# RNA helicase (PF3D7_1227100) in Plasmodium falciparum

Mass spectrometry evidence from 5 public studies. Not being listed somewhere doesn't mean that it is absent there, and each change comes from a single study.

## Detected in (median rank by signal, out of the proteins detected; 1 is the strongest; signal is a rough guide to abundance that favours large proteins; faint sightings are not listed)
gametocytes — #260 of 4300 (1 study)
asexual blood stage (Plasmodium falciparum with Homo sapiens) — #580 of 5900 (1 study)
cultured cells — #1300 of 3800 (2 studies, 840 to 1700)
stage V gametocytes — #1400 of 2300 (1 study)
cultured cells (Plasmodium falciparum with Homo sapiens) — #1800 of 2600 (1 study)

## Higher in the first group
Plasmodium falciparum gametocytes in cultured human red blood cells | GD1 knockout vs wild type, day 3 | 1.6× (n=5)
Plasmodium falciparum gametocytes in cultured human red blood cells | GD1 knockout vs wild type, day 5 | 1.7× (n=5)